# Dicumarol versus untreated Phocaeicola vulgatus: protein changes

Phocaeicola vulgatus type strain cultures in mGAM were treated for 30 minutes at mid-exponential phase with 10 µM dicumarol, an anticoagulant that is not an antibiotic, and compared with untreated cultures. At this sub-inhibitory dose dicumarol antagonizes macrolide antibiotics in Bacteroidaceae.

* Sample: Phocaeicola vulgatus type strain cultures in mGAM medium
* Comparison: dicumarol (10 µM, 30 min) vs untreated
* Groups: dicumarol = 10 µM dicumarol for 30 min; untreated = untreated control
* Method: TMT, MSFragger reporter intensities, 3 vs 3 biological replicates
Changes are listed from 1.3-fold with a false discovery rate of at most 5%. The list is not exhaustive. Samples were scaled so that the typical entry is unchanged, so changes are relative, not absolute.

Of 1965 proteins compared, 12 were higher and 10 lower in “dicumarol” than in “untreated”.

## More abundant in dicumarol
Multidrug efflux protein (BVU_1673) [A6L0Z0]: 2.2-fold, 3/3 agree; Multidrug resistance protein, AcrB/AcrD family (BVU_1674) [A6L0Z1]: 2-fold, 3/3 agree; Putative transport related, lipoprotein (BVU_1675) [A6L0Z2]: 1.9-fold, 3/3 agree; DUF2975 domain-containing protein (BVU_1296) [A6KZX2]: 1.9-fold, 3/3 agree; Putative outer membrane protein, probably involved in nutrient binding (BVU_2158) [A6L2A5]: 1.8-fold, 3/3 agree; DUF4469 domain-containing protein (BVU_2165) [A6L2B2]: 1.7-fold, 3/3 agree; Small heat shock protein (BVU_3995) [A6L7D4]: 1.5-fold, 3/3 agree; AcrB/AcrD family multidrug resistance protein (BVU_0243) [A6KX01]: 1.5-fold, 3/3 agree; Serine protease (BVU_2737) [A6L3X3]: 1.4-fold, 3/3 agree; Putative outer membrane protein, probably involved in nutrient binding (BVU_2167) [A6L2B4]: 1.4-fold, 3/3 agree; AcrA/AcrE family multidrug resistance protein (BVU_0244) [A6KX02]: 1.3-fold, 3/3 agree; Outer membrane protein oprM (BVU_0242) [A6KX00]: 1.3-fold, 3/3 agree.

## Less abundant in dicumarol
SusD/RagB family nutrient-binding outer membrane lipoprotein (BVU_1055) [A6KZ82]: 1.9-fold, 3/3 agree; Putative outer membrane protein, probably involved in nutrient binding (BVU_1054) [A6KZ81]: 1.8-fold, 3/3 agree; DUF3836 domain-containing protein (BVU_1206) [A6KZN2]: 1.6-fold, 3/3 agree; Putative outer membrane protein, probably involved in nutrient binding (BVU_0506) [A6KXQ2]: 1.5-fold, 3/3 agree; Putative peptidase (BVU_0469) [A6KXL5]: 1.4-fold, 3/3 agree; Putative outer membrane protein, probably involved in nutrient binding (BVU_2204) [A6L2F1]: 1.4-fold, 3/3 agree; Glycoside hydrolase family 32, candidate levanase (BVU_1663) [A6L0Y0]: 1.4-fold, 3/3 agree; Putative outer membrane protein, probably involved in nutrient binding (BVU_0505) [A6KXQ1]: 1.4-fold, 3/3 agree; Glycoside hydrolase family 18 (BVU_0617) [A6KY11]: 1.3-fold, 3/3 agree; 2,6-beta-D-fructofuranosidase (BVU_1662) [A6L0X9]: 1.3-fold, 3/3 agree.

The strongest increases are in the RND efflux operon BVU_1673–1675. A second AcrAB–OprM-like system (BVU_0242–0244) also rises modestly. Among the decreases are a SusC/SusD-type nutrient uptake pair (BVU_1054–1055) and fructan-degrading glycoside hydrolases.